== Arabidopsis thaliana PSB28 (Photosystem II reaction center PSB28 protein, chloroplastic) ==

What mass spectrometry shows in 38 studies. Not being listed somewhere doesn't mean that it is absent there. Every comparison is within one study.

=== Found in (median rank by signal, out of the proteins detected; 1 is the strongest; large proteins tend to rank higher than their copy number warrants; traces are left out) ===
• leaf; no. 370 of 2600 (11 studies, middle half 270 to 1300)
• whole plant; no. 980 of 7700 (2 studies, 320 to 1600)
• dry seed; no. 700 of 2800 (1 study)
• shoot; no. 1300 of 3800 (2 studies, 600 to 1900)
• seedling; no. 1500 of 4300 (13 studies, middle half 1100 to 2400)
• rosette; no. 1700 of 2500 (3 studies, 430 to 3800)
• seed; no. 4100 of 7800 (1 study)

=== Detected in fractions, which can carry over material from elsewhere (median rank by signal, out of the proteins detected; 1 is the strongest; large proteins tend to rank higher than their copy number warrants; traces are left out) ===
• leaf, thylakoid membranes; no. 320 of 1600 (2 studies, 280 to 360)
• shoot, thylakoids; no. 700 of 2600 (1 study)
• chloroplasts; no. 1100 of 3700 (1 study)

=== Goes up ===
• Arabidopsis thaliana cell suspension cultures | light-grown vs dark-grown | quantified only in light (n=4)

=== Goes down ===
• whole seedlings of Arabidopsis thaliana Col-0 grown 3 days in the dark | 72 h white light vs 0 h (etiolated) | 3.4x (n=3)
• 3-day-old Arabidopsis thaliana seedlings | bpg2 mutant with heterozygous uS10c deletion vs wild type | 5.9x (n=3)
• 6-day-old Arabidopsis thaliana Col-0 seedlings | lincomycin vs untreated, in Col-0 | quantified only in Col-0 control (n=3)
• 6-day-old Arabidopsis thaliana gun1-102 mutant seedlings | lincomycin vs untreated, in gun1-102 mutant | quantified only in gun1 control (n=3)
• Arabidopsis thaliana plants | nitrogen starvation vs control with nitrogen, in atg5 knockout | 1.5x (n=4)